Pla2g4c Cytosolic phospholipase A2 gamma in Mus musculus

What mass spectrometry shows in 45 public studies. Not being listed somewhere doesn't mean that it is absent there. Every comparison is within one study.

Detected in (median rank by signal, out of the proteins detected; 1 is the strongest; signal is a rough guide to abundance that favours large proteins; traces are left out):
- late 2-cell embryo	#10 of 5200 (2 studies, 8 to 11)
- late 1-cell embryo	#12 of 5200 (2 studies, 9 to 14)
- MII oocytes	#16 of 3800 (4 studies, 7 to 44)
- germinal vesicle oocytes	#18 of 3800 (2 studies, 10 to 25)
- full-grown oocytes	#18 of 3200 (2 studies, 15 to 20)
- 8-cell embryo	#16 of 1900 (4 studies, 8 to 23)
- morula	#19 of 2400 (4 studies, 10 to 44)
- 4-cell embryo	#16 of 1700 (4 studies, 7 to 25)
- mini-oocytes	#38 of 6000 (1 study)
- 2-cell embryo	#22 of 1800 (2 studies, 20 to 25)
- 1-cell embryo	#24 of 2000 (2 studies, 22 to 26)
- metaphase II oocytes	#25 of 1600 (1 study)
- blastocyst	#43 of 4200 (5 studies, 22 to 440)
- oocytes	#34 of 2000 (6 studies, 15 to 63)
- oocytes and preimplantation embryos	#40 of 2600 (1 study)
- ileum	#720 of 6100 (1 study)
- intestinal crypts	#610 of 4100 (1 study)
- colonic mucus	#430 of 1500 (1 study)
- colon	#750 of 3200 (7 studies, 220 to 5900)
- intestine	#1700 of 8000 (1 study)
- reticulocytes	#940 of 2000 (1 study)
- colon epithelial cells	#1800 of 5800 (4 studies, 600 to 4400)
- proximal colon	#2000 of 5900 (1 study)
- ovary	#2200 of 6900 (2 studies, 990 to 3500)
- small intestine	#2700 of 6900 (1 study)
- spleen	#3800 of 8100 (4 studies, 2000 to 4800)
- distal colon	#3300 of 6000 (1 study)
- stomach	#4100 of 8000 (2 studies, 3000 to 5200)
- blood myeloid cells	#3800 of 6000 (1 study)
- bone marrow	#4400 of 7600 (2 studies, 4100 to 4800)

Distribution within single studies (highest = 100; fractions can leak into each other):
- germinal vesicle oocytes 100, metaphase II oocytes 98, 4-cell embryo 92, 8-cell embryo 92, down to blastocyst 39
- 4-cell embryo 100, late 2-cell embryo 88, MII oocytes 87, late 1-cell embryo 82, down to blastocyst 28

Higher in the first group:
- Hpb infection (day 14) vs naive, in control mice [duodenum of adult MCPT5WT x ST2f/f littermate control mice]: 210x (n=4)
- Hpb infection (day 14) vs naive, in mast cell ST2 cKO mice [duodenum of adult MCPT5Cre x ST2f/f mast cell ST2 conditional knockout mice]: 91x (n=4)
- Schistosoma mansoni infection (7 weeks) vs uninfected [paraffin-embedded ileum of female C57BL/6 mice]: quantified only in week 7 infected (n=3)
- postnatal day 5 vs day 2 [oocytes isolated from mouse ovaries]: 86x (n=6)
- postnatal day 10 vs day 5 [oocytes isolated from mouse ovaries]: 2.6x (n=6)
- postnatal day 15 vs day 10 [oocytes isolated from mouse ovaries]: 2x (n=6)
- Ube2h conditional knockout (Vav1-Cre) vs wild type [sorted blood reticulocytes of mice]: 1.5x (n=3)
- Maea conditional knockout (Vav1-Cre) vs wild type [sorted blood reticulocytes of mice]: 1.6x (n=2)

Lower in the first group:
- blastocyst vs full-grown oocyte [blastocysts from C57BL/6J female x PWK/PhJ male mice, cultured in vitro from 8-cell embryos vs full-grown oocytes of C57BL/6J female mice]: 9x (n=2)
- mTOR inhibitor (5 days) vs normal E4.5 [single pre-implantation mouse embryos]: 3.8x (n=4)
- DSS-induced colitis vs healthy control [colon of adult C57BL/6 mice]: 6.6x (n=2)
- 4F mini-oocytes (day 21) vs in vivo fully grown oocytes [oocyte-like cells (mini-oocytes) induced in culture from mouse embryonic stem cells vs fully grown oocytes collected from ovaries of mice]: 5.2x (n=3)
- 8F mini-oocytes (day 21) vs in vivo fully grown oocytes [oocyte-like cells (mini-oocytes) induced in culture from mouse embryonic stem cells vs fully grown oocytes collected from ovaries of mice]: 4.5x (n=3)
- 4 weeks vs 1 week of age [spleen of C57BL/6J mice]: 3x (n=10)

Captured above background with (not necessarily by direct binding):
- FLAG-Egr1-uORF pull-down vs NIF control pull-down, without cLTP [anti-FLAG pull-downs from cultured mouse primary neurons]: quantified only in uORF basal (n=3)
- FLAG-Egr1-uORF pull-down vs NIF control pull-down, with 1 h cLTP [anti-FLAG pull-downs from cultured mouse primary neurons]: quantified only in uORF cLTP (n=3)